## Cricetulus griseus Splicing factor, arginine/serine-rich 7 (I79_013994)

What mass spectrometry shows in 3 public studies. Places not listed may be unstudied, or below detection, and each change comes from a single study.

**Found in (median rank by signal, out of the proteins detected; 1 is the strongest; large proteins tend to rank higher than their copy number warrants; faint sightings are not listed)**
• CHO-K1GS cells [rank 350 of 4700 (1 study)]
• CHO-K1 cells [rank 920 of 5000 (2 studies, 310 to 1500)]

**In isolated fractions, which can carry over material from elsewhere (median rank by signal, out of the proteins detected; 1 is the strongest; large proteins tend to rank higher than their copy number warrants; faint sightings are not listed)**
• CHO cells, subcellular fractions pooled [rank 420 of 4600 (1 study)]